== CHLRE_12g549750v5, non-specific serine/threonine protein kinase in Chlamydomonas reinhardtii ==

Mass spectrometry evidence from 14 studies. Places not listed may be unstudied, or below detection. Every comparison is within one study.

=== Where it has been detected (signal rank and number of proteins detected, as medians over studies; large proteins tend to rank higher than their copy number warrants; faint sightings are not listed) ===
cultured cells [#1000 of 2700 (10 studies, middle half 790 to 1100)]

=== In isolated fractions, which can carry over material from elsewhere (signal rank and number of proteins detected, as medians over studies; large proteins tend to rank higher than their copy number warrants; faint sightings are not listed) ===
cultured cells, cilia [#110 of 820 (1 study)]
cilia [#290 of 1100 (1 study)]
cultured cells, membranes [#420 of 1800 (1 study)]
cultured cells, thylakoids [#620 of 2200 (1 study)]